Galactokinase (galK) in Yersinia pestis

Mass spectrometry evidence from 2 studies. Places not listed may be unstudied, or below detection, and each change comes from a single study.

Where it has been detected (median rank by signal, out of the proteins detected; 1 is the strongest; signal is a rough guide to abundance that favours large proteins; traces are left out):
• flea proventriculus (Yersinia pestis with Xenopsylla cheopis): no. 540 of 1300 (1 study)

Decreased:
• Yersinia pestis KIM10+ grown in LB broth at 21 °C to mid-exponential phase; hdfR deletion vs wild type, grown at 21 °C: 2.4x (n=5)
• Yersinia pestis KIM10+ grown in LB broth at 37 °C to mid-exponential phase; hdfR deletion vs wild type, grown at 37 °C: 2.5x (n=5)